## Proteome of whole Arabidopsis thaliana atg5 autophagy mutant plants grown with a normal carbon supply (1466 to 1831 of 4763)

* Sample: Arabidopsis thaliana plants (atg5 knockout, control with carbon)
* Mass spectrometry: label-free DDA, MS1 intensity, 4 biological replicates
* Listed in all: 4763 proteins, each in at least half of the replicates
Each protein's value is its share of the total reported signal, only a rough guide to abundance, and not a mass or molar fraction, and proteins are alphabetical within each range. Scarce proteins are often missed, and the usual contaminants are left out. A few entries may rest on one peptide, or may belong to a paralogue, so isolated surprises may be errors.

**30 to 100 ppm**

| gene name | name |
| --- | --- |
| 4CL1 | 4-coumarate--CoA ligase 1 |
| 4CLL5 | Peroxisomal OPC-8:0-CoA ligase 1 |
| 4CLL9 | 4-coumarate--CoA ligase-like 9 |
| AAE5 | Probable acyl-activating enzyme 5, peroxisomal |
| AAE7 | Acetate/butyrate--CoA ligase AAE7, peroxisomal |
| ABCI8 | Iron-sulfur cluster assembly SufBD family protein ABCI8, chloroplastic |
| ACT2 | Actin-2 |
| ADT2 | Arogenate dehydratase/prephenate dehydratase 2, chloroplastic |
| AGD5 | ADP-ribosylation factor GTPase-activating protein AGD5 |
| AHA1 | ATPase 1, plasma membrane-type |
| AHASS2 | Acetolactate synthase small subunit 2, chloroplastic |
| AIM1 | Peroxisomal fatty acid beta-oxidation multifunctional protein AIM1 |
| AK1 | Aspartokinase 1, chloroplastic |
| AMI1 | Amidase 1 |
| AP1M2 | AP-1 complex subunit mu-2 |
| AP4M | AP-4 complex subunit mu |
| At1g05350 | Ubiquitin-like modifier-activating enzyme 5 |
| At1g06900 | Nardilysin-like |
| At1g07080 | At1g07080/F10K1_15 |
| At1g07660 | Histone H4 |
| At1g10590 | At1g10590/F20B24_1 |
| At1g12800 | S1 domain-containing RBP |
| At1g14210 | Uncharacterized protein |
| At1g14960 | (thale cress) hypothetical protein |
| AT1G17100.1 | cytosolic heme (tetrapyrrole) binding protein 1, haem-binding protein 1 |
| At1g17220 | Translation initiation factor IF-2, chloroplastic |
| At1g20410 | tRNA pseudouridine(55) synthase |
| At1g21680 | DPP6 N-terminal domain-like protein |
| At1g22430 | Alcohol dehydrogenase-like 1 |
| At1g23100 | Protein groES |
| At1g23130 | At1g23130/T26J12_10 |
| At1g28350 | Tyrosine--tRNA ligase 2, cytoplasmic |
| At1g33590 | Leucine-rich repeat (LRR) family protein |
| AT1G36390.2 | Chloroplast GrpE 2 |
| At1g48570 | RanBP2-type domain-containing protein |
| AT1G48860.1 | 5-enolpyruvylshikimate-3-phosphate synthase |
| At1g50920 | Nucleolar GTP-binding protein 1 |
| At1g51650 | ATP synthase subunit epsilon, mitochondrial |
| At1g52730 | Serine-threonine kinase receptor-associated protein |
| At1g55450 | S-adenosyl-L-methionine-dependent methyltransferases superfamily protein |
| At1g55890 | Small ribosomal subunit protein mS78 (rPPR3a) |
| At1g60070 | AP-1 complex subunit gamma-2 |
| At1g66680 | AR401 |
| At1g70570 | Anthranilate phosphoribosyltransferase |
| AT1G70770.1 |  |
| At1g77550 | At1g77550 |
| At1g77710 | Ubiquitin-fold modifier 1 |
| At1g79990 | Coatomer subunit beta'-1 |
| At2g03820 | Nonsense-Mediated mRNA Decay 3 |
| At2g07020 | RING-type E3 ubiquitin transferase |
| At2g14880 | DM2 domain-containing protein |
| At2g17340 | Damage-control phosphatase At2g17340 |
| At2g22400 | Uncharacterized protein At2g22400 |
| At2g25830 | Probable transcriptional regulatory protein At2g25830 |
| At2g28720 | Histone H2B.3 |
| At2g29340 | Tropinone reductase homolog At2g29340 |
| At2g34040 | Apoptosis inhibitory protein 5 (API5) |
| At2g35920 | DExH-box ATP-dependent RNA helicase DExH1 |
| At2g37500 | Arginine biosynthesis bifunctional protein ArgJ, chloroplastic |
| At2g43945 | Cysteine sulfinate desulfinase/cysteine desulfurase and related enzymes |
| At2g44920 | Thylakoid lumenal 15 kDa protein 1, chloroplastic |
| At2g46540 | At2g46540/F11C10.23 |
| At3g01520 | Universal stress protein A-like protein |
| At3g03320 | ASCH domain-containing protein |
| At3g07230 | Wound-induced basic protein |
| AT3G07480.1 | mitochondrial complex I ferredoxin |
| At3g12760 | Defective in cullin neddylation protein |
| At3g21140 | Pyridoxamine 5'-phosphate oxidase family protein |
| AT3G23570.2 |  |
| AT3G44100.1 |  |
| At3g44330 | Nicalin |
| At3g50190 | Transmembrane protein, putative (DUF247) |
| At3g51140 | DnaJ (DUF3353) |
| At3g54440 | beta-galactosidase |
| At3g56130 | biotin/lipoyl attachment domain containing 1, BCCP-Like Protein 3 |
| At3g59040 | Pentatricopeptide repeat-containing protein At3g59040 |
| At3g62360 | Uncharacterized protein At3g62360 |
| At4g00231 | maternal effect embryo arrest 50 |
| AT4G00860.1 | Arabidopsis thaliana ozone-induced protein 1 |
| At4g01870 | TolB protein-like protein |
| At4g02860 | D-amino acid racemase2 |
| At4g13720 | Inosine triphosphate pyrophosphatase |
| AT4G17100.1 |  |
| At4g17560 | Large ribosomal subunit protein bL19cz |
| At4g20440 | small nuclear ribonucleoprotein associated protein B |
| At4g21105 | Cytochrome-c oxidase/ electron carrier |
| At4g29670 | Thioredoxin-like 2-2, chloroplastic |
| At4g29680 | Alkaline-phosphatase-like family protein |
| At4g30010 | AT4g30010/F6G3_40 |
| At4g33640 | Costars family protein At4g33640 |
| At4g35850 | Pentatricopeptide repeat-containing protein At4g35850, mitochondrial |
| At4g37210 | NUCLEAR AUTOANTIGENIC SPERM PROTEIN |
| AT4G38920.1 | vacuolar-type H(+)-ATPase C3 |
| At4g39280 | Phenylalanine--tRNA ligase alpha subunit, cytoplasmic |
| At5g01650 | MIF/D-DT-like 2 |
| At5g10160 | 3-hydroxyacyl-[acyl-carrier-protein] dehydratase |
| At5g11340 | N-terminal acetyltransferase 50 |
| At5g11560 | ER membrane protein complex subunit 1 |
| At5g11770 | NADH dehydrogenase [ubiquinone] iron-sulfur protein 7, mitochondrial |
| At5g11810 | Uncharacterized protein |
| At5g12110 | Elongation factor 1-beta 1 |
| At5g13560 | At5g13560 |
| At5g15870 | glucan endo-1,3-beta-D-glucosidase |
| At5g17530 | phosphoglucomutase (alpha-D-glucose-1,6-bisphosphate-dependent) |
| At5g20400 | (thale cress) hypothetical protein |
| At5g24490 | 30S ribosomal protein |
| At5g27410 | Branched-chain-amino-acid aminotransferase-like protein 2 |
| At5g27450 | Mevalonate kinase |
| At5g35970 | AT5G35970 protein |
| At5g36230 | ARM repeat superfamily protein |
| At5g37475 | Eukaryotic translation initiation factor 3 subunit J |
| AT5G38530.1 | tryptophan synthase beta type 2 |
| AT5G43960.1 |  |
| At5g47840 | Adenylate kinase 2, chloroplastic |
| At5g51830 | Probable fructokinase-7 |
| At5g52010 | C2H2-type domain-containing protein |
| At5g54750 | Trafficking protein particle complex subunit |
| At5g58030 | Trafficking protein particle complex subunit |
| At5g61510 | Probable quinone oxidoreductase |
| At5g64030 | Probable methyltransferase PMT26 |
| At5g64130 | (thale cress) hypothetical protein |
| ATG8A | Autophagy-related protein 8a |
| ATHX | Thioredoxin X, chloroplastic |
| ATP4 | ATP synthase protein MI25 |
| atpE | ATP synthase epsilon chain, chloroplastic |
| BAM1 | Beta-amylase 1, chloroplastic |
| BGLU26 | Beta-glucosidase 26, peroxisomal |
| BGLU42 | Beta-glucosidase 42 |
| BIG3 | Brefeldin A-inhibited guanine nucleotide-exchange protein 3 |
| BRO1 | Vacuolar-sorting protein BRO1 |
| BSD2 | Protein BUNDLE SHEATH DEFECTIVE 2, chloroplastic |
| BSL1 | Serine/threonine-protein phosphatase BSL1 |
| CAD1 | Probable cinnamyl alcohol dehydrogenase 1 |
| CAO | Signal recognition particle 43 kDa protein, chloroplastic |
| CBSX2 | CBS domain-containing protein CBSX2, chloroplastic |
| CDKA-1 | Cyclin-dependent kinase A-1 |
| CHI1 | Chalcone--flavanone isomerase 1 |
| CIB22 | NADH dehydrogenase [ubiquinone] 1 beta subcomplex subunit 9 |
| CLC2 | Clathrin light chain 2 |
| CLPP6 | ATP-dependent Clp protease proteolytic subunit 6, chloroplastic |
| COX2 | Cytochrome c oxidase subunit 2 |
| COX5B-2 | Cytochrome c oxidase subunit 5b-2, mitochondrial |
| COX6B-1 | Cytochrome c oxidase subunit 6b-1 |
| CPA | N-carbamoylputrescine amidase |
| CPN10-1 | 10 kDa chaperonin 1, chloroplastic |
| CPN60B3 | Chaperonin 60 subunit beta 3, chloroplastic |
| CRD1 | Magnesium-protoporphyrin IX monomethyl ester [oxidative] cyclase, chloroplastic |
| CRY2 | Cryptochrome-2 |
| CS26 | S-sulfo-L-cysteine synthase (O-acetyl-L-serine-dependent), chloroplastic |
| CSE | Caffeoylshikimate esterase |
| CSN2 | COP9 signalosome complex subunit 2 |
| CSN5A | COP9 signalosome complex subunit 5a |
| CSN6A | COP9 signalosome complex subunit 6a |
| CUL1 | Cullin-1 |
| CXE5 | Probable carboxylesterase 5 |
| CYP19-4 | Peptidyl-prolyl cis-trans isomerase CYP19-4 |
| CYP37 | Peptidyl-prolyl cis-trans isomerase CYP37, chloroplastic |
| CYP79F1 | Dihomomethionine N-hydroxylase |
| CYP83A1 | Cytochrome P450 83A1 |
| CYP86B1 | Cytochrome P450 86B1 |
| CYSD1 | Bifunctional L-3-cyanoalanine synthase/cysteine synthase D1 |
| CYTB5-C | Cytochrome B5 isoform C |
| CYTB5-D | Cytochrome B5 isoform D |
| DAAT | D-amino-acid transaminase, chloroplastic |
| DEGP7 | Protease Do-like 7 |
| DELTA-OAT | Ornithine aminotransferase, mitochondrial |
| DJ1E | DJ-1 protein homolog E |
| DPE1 | 4-alpha-glucanotransferase DPE1, chloroplastic/amyloplastic |
| DRP1C | Phragmoplastin DRP1C |
| DRP3A | Dynamin-related protein 3A |
| EBM | Mannosylglycoprotein endo-beta-mannosidase |
| ECT2 | YTH domain-containing protein ECT2 |
| EFTS | Elongation factor Ts, mitochondrial |
| EIF4G | Eukaryotic translation initiation factor 4G |
| EMB2768 | Tyrosine--tRNA ligase, chloroplastic/mitochondrial |
| FAH | Fumarylacetoacetase |
| FAP3 | Fatty-acid-binding protein 3, chloroplastic |
| FDC1 | Ferredoxin C 1, chloroplastic |
| FER4 | Ferritin-4, chloroplastic |
| FIB1 | rRNA 2'-O-methyltransferase fibrillarin 1 |
| FKBP16-3 | Peptidyl-prolyl cis-trans isomerase FKBP16-3, chloroplastic |
| FLS5 | Probable flavonol synthase 5 |
| FPGS1 | Folylpolyglutamate synthase |
| FTRC | Ferredoxin-thioredoxin reductase catalytic chain, chloroplastic |
| FTSH5 | ATP-dependent zinc metalloprotease FTSH 5, chloroplastic |
| GAMMACA3 | Gamma carbonic anhydrase 3, mitochondrial |
| GAPCP2 | Glyceraldehyde-3-phosphate dehydrogenase GAPCP2, chloroplastic |
| GATA | Glutamyl-tRNA(Gln) amidotransferase subunit A, chloroplastic/mitochondrial |
| GC6 | Golgin candidate 6 |
| GDPDL1 | Glycerophosphodiester phosphodiesterase GDPDL1 |
| GDPDL3 | Glycerophosphodiester phosphodiesterase GDPDL3 |
| GET3A | ATPase GET3A |
| GH3.17 | Indole-3-acetic acid-amido synthetase GH3.17 |
| GLCNAC1PUT1 | UDP-N-acetylglucosamine diphosphorylase 1 |
| GLDH | L-galactono-1,4-lactone dehydrogenase, mitochondrial |
| GLTP1 | Glycolipid transfer protein 1 |
| GPP2 | (DL)-glycerol-3-phosphatase 2 |
| GPX8 | Probable glutathione peroxidase 8 |
| GRXS12 | Monothiol glutaredoxin-S12, chloroplastic |
| GRXS14 | Monothiol glutaredoxin-S14, chloroplastic |
| GSTT1 | Glutathione S-transferase T1 |
| GSTU17 | Glutathione S-transferase U17 |
| GSTU27 | Glutathione S-transferase U27 |
| GSTU8 | Glutathione S-transferase U8 |
| HAC1 | Protein HIGH ARSENIC CONTENT 1, mitochondrial |
| HCF101 | Fe-S cluster assembly factor HCF101, chloroplastic |
| HEXO1 | Beta-hexosaminidase 1 |
| HISN2 | Histidine biosynthesis bifunctional protein hisIE, chloroplastic |
| HO1 | Heme oxygenase 1, chloroplastic |
| HPD | 4-hydroxyphenylpyruvate dioxygenase |
| HSP90-1 | Heat shock protein 90-1 |
| HSP90-4 | Heat shock protein 90-4 |
| I-2 | Protein phosphatase inhibitor 2 |
| IDH2 | Isocitrate dehydrogenase [NAD] regulatory subunit 2, mitochondrial |
| IDH6 | Isocitrate dehydrogenase [NAD] catalytic subunit 6, mitochondrial |
| ILL4 | IAA-amino acid hydrolase ILR1-like 4 |
| IMPL1 | Phosphatase IMPL1, chloroplastic |
| IPS3 | Probable inositol 3-phosphate synthase isozyme 3 |
| IVD | Isovaleryl-CoA dehydrogenase, mitochondrial |
| KAS | 3-oxoacyl-[acyl-carrier-protein] synthase, mitochondrial |
| KIN10 | SNF1-related protein kinase catalytic subunit alpha KIN10 |
| LCMT1 | Leucine carboxyl methyltransferase 1 homolog |
| LGALDH | L-galactose dehydrogenase |
| LON1 | Lon protease homolog 1, mitochondrial |
| LSM2 | Sm-like protein LSM2 |
| LSM6B | Sm-like protein LSM36B |
| LYSA1 | Diaminopimelate decarboxylase 1, chloroplastic |
| MES3 | Methylesterase 3 |
| Mge2 | GrpE protein homolog 2, mitochondrial |
| MIC60 | MICOS complex subunit MIC60, mitochondrial |
| MIK2 | MDIS1-interacting receptor like kinase 2 |
| MORF2 | Multiple organellar RNA editing factor 2, chloroplastic |
| MORF8 | Multiple organellar RNA editing factor 8, chloroplastic/mitochondrial |
| MPC4 | Mitochondrial pyruvate carrier 4 |
| MPK4 | Mitogen-activated protein kinase 4 |
| MPK6 | Mitogen-activated protein kinase 6 |
| MRSA2 | Peptide methionine sulfoxide reductase A2 |
| MS3 | 5-methyltetrahydropteroyltriglutamate--homocysteine methyltransferase 3, chloroplastic |
| MSBP1 | Membrane steroid-binding protein 1 |
| MSRB5 | Peptide methionine sulfoxide reductase B5 |
| MTK | Methylthioribose kinase |
| NAD9 | NADH dehydrogenase [ubiquinone] iron-sulfur protein 3 |
| NAP1;3 | Nucleosome assembly protein 1;3 |
| NAPRT1 | Nicotinate phosphoribosyltransferase 1 |
| NBR1 | Protein NBR1 homolog |
| NFD3 | Small ribosomal subunit protein uS11m |
| NFS2 | Cysteine desulfurase 1, chloroplastic |
| NLP2 | Deaminated glutathione amidase, chloroplastic/cytosolic |
| NSP5 | Thiohydroximate-O-sulfate sulfur/sulfate-lyase (nitrile-forming) NSP5 |
| OPR3 | 12-oxophytodienoate reductase 3 |
| OSCA3.1 | Hyperosmolality-gated Ca2+ permeable channel 3.1 |
| OTU2 | OVARIAN TUMOR DOMAIN-containing deubiquitinating enzyme 2 |
| OVA1 | Methionine--tRNA ligase, chloroplastic/mitochondrial |
| OVA5 | Lysine--tRNA ligase, chloroplastic/mitochondrial |
| OVA7 | Serine--tRNA ligase, chloroplastic/mitochondrial |
| OXI1 | Serine/threonine-protein kinase OXI1 |
| PAD1 | Proteasome subunit alpha type-7-A |
| PAP2 | Probable plastid-lipid-associated protein 2, chloroplastic |
| PAP3 | Probable plastid-lipid-associated protein 3, chloroplastic |
| PAP6 | Plastid-lipid-associated protein 6, chloroplastic |
| PAP8 | Probable plastid-lipid-associated protein 8, chloroplastic |
| PAP9 | Probable plastid-lipid-associated protein 9, chloroplastic |
| PATL4 | Patellin-4 |
| PBD1 | Proteasome subunit beta type-2-A |
| PCMP-H28 | Pentatricopeptide repeat-containing protein At4g21065 |
| PCMP-H33 | Pentatricopeptide repeat-containing protein At2g29760, chloroplastic |
| PCS1 | Glutathione gamma-glutamylcysteinyltransferase 1 |
| PDX11 | Pyridoxal 5'-phosphate synthase subunit PDX1.1 |
| PER50 | Peroxidase 50 |
| petA | Cytochrome f |
| petC | Cytochrome b6-f complex iron-sulfur subunit, chloroplastic |
| petD | Cytochrome b6-f complex subunit 4 |
| PETE | Plastocyanin minor isoform, chloroplastic |
| PFD5 | Prefoldin subunit 5 |
| PIP1-3 | Aquaporin PIP1-3 |
| PIP2-7 | Aquaporin PIP2-7 |
| PMRT15 | Protein arginine N-methyltransferase 1.5 |
| PPC3-1.2 | Probable protein phosphatase 2C 20 |
| PPD5 | PsbP domain-containing protein 5, chloroplastic |
| PRMT11 | Protein arginine N-methyltransferase 1.1 |
| PRMT13 | Probable histone-arginine methyltransferase 1.3 |
| PROC1 | Pyrroline-5-carboxylate reductase |
| PRP39-1 | Pre-mRNA-processing factor 39-1 |
| PRXIIC | Peroxiredoxin-2C |
| PRXQ | Peroxiredoxin Q, chloroplastic |
| psaA | Photosystem I P700 chlorophyll a apoprotein A1 |
| psaB | Photosystem I P700 chlorophyll a apoprotein A2 |
| PSAE1 | Photosystem I reaction center subunit IV A, chloroplastic |
| PSAE2 | Photosystem I reaction center subunit IV B, chloroplastic |
| PSAG | Photosystem I reaction center subunit V, chloroplastic |
| PSAL | Photosystem I reaction center subunit XI, chloroplastic |
| PSB28 | Photosystem II reaction center PSB28 protein, chloroplastic |
| psbE | Cytochrome b559 subunit alpha |
| PSBS | Photosystem II 22 kDa protein, chloroplastic |
| PUMPKIN | Uridylate kinase PUMPKIN, chloroplastic |
| PUR7 | Phosphoribosylaminoimidazole-succinocarboxamide synthase, chloroplastic |
| PYD3 | Beta-ureidopropionase |
| QCR9 | Cytochrome b-c1 complex subunit 9, mitochondrial |
| RABF1 | Ras-related protein RABF1 |
| RCCR | Red chlorophyll catabolite reductase, chloroplastic |
| RD19A | Cysteine protease RD19A |
| RFS5 | Probable galactinol--sucrose galactosyltransferase 5 |
| RGTA1 | Geranylgeranyl transferase type-2 subunit alpha 1 |
| RH22 | DEAD-box ATP-dependent RNA helicase 22 |
| RIBA1 | Bifunctional riboflavin biosynthesis protein RIBA 1, chloroplastic |
| RPL10AC | Large ribosomal subunit protein uL1x |
| RPL12B | Large ribosomal subunit protein uL11y |
| RPL13AD | Large ribosomal subunit protein uL13w |
| RPL34 | Large ribosomal subunit protein bL34c |
| RPL34C | Large ribosomal subunit protein eL34x |
| RPL5B | Large ribosomal subunit protein uL18y |
| RPN13 | 26S proteasome regulatory subunit RPN13 |
| RPN1B | 26S proteasome non-ATPase regulatory subunit 2 homolog B |
| RPN2 | Dolichyl-diphosphooligosaccharide--protein glycosyltransferase subunit 2 |
| RPS13B | Small ribosomal subunit protein uS15y |
| RPS31 | Small ribosomal subunit protein bTHXc |
| RPT6B | 26S proteasome regulatory subunit 8 homolog B |
| RUB1 | Ubiquitin-NEDD8-like protein RUB1 |
| S-ACP-DES5 | Stearoyl-[acyl-carrier-protein] 9-desaturase 5, chloroplastic |
| SBT1.4 | Subtilisin-like protease SBT1.4 |
| SEC13B | Protein transport protein SEC13 homolog B |
| SEC24B | Protein transport protein SEC24 B |
| SG1 | protein SLOW GREEN 1, chloroplastic |
| SKD1 | Protein SUPPRESSOR OF K(+) TRANSPORT GROWTH DEFECT 1 |
| SKL1 | Probable inactive shikimate kinase like 1, chloroplastic |
| SKL2 | Probable inactive shikimate kinase like 2, chloroplastic |
| SOQ1 | Protein SUPPRESSOR OF QUENCHING 1, chloroplastic |
| SOT17 | Cytosolic sulfotransferase 17 |
| SPPA | Serine protease SPPA, chloroplastic |
| SPR1 | Protein SPIRAL1 |
| SRK2D | Serine/threonine-protein kinase SRK2D |
| SS1 | Starch synthase 1, chloroplastic/amyloplastic |
| SSL12 | Protein STRICTOSIDINE SYNTHASE-LIKE 12 |
| STY46 | Serine/threonine-protein kinase STY46 |
| THF1 | Protein THYLAKOID FORMATION 1, chloroplastic |
| THIC | Phosphomethylpyrimidine synthase, chloroplastic |
| TIC40 | Protein TIC 40, chloroplastic |
| TIF3D1 | Eukaryotic translation initiation factor 3 subunit D |
| TMN9 | Transmembrane 9 superfamily member 9 |
| TOL1 | TOM1-like protein 1 |
| TOPP2 | Serine/threonine-protein phosphatase PP1 isozyme 2 |
| TPS9 | Probable alpha,alpha-trehalose-phosphate synthase [UDP-forming] 9 |
| TPT | Triose phosphate/phosphate translocator TPT, chloroplastic |
| TUBG1 | Tubulin gamma-1 chain |
| UBA2 | Ubiquitin-activating enzyme E1 2 |
| UBP13 | Ubiquitin C-terminal hydrolase 13 |
| UBP1C | Oligouridylate-binding protein 1C |
| UCRQ-1 | Cytochrome b-c1 complex subunit 8-1, mitochondrial |
| UCRY | Cytochrome b-c1 complex subunit 10, mitochondrial |
| UGE3 | Bifunctional UDP-glucose 4-epimerase and UDP-xylose 4-epimerase 3 |
| UGT71B7 | UDP-glycosyltransferase 71B7 |
| UGT72B1 | UDP-glycosyltransferase 72B1 |
| UGT74D1 | UDP-glycosyltransferase 74D1 |
| UGT75D1 | UDP-glycosyltransferase 75D1 |
| UVR8 | Ultraviolet-B receptor UVR8 |
| UXS6 | UDP-glucuronic acid decarboxylase 6 |
| VHA-B2 | V-type proton ATPase subunit B2 |
| VHA-d1 | V-type proton ATPase subunit d1 |
| VHA-F | V-type proton ATPase subunit F |
| VPS32.2 | Vacuolar protein sorting-associated protein 32 homolog 2 |
| VSR4 | Vacuolar-sorting receptor 4 |
| VTE3 | 2-methyl-6-phytyl-1,4-hydroquinone methyltransferase, chloroplastic |
| WPP2 | WPP domain-containing protein 2 |
| XDH1 | Xanthine dehydrogenase 1 |
| XYL1 | Alpha-xylosidase 1 |
| YMF19 | ATP synthase protein YMF19 |